SLC7A1 (AA_permease_C domain-containing protein) in Gallus gallus

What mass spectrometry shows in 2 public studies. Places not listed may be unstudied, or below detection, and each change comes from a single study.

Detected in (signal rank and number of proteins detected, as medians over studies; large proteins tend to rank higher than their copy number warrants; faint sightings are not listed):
  brain  rank 4200 of 6300 (1 study)

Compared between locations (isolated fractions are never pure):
  migrasomes (collagen) vs cell body, in Gallus gallus embryo cells: 2.5-fold higher (n=3)
  migrasomes (trypsin) vs cell body, in Gallus gallus embryo cells: 2.1-fold higher (n=2)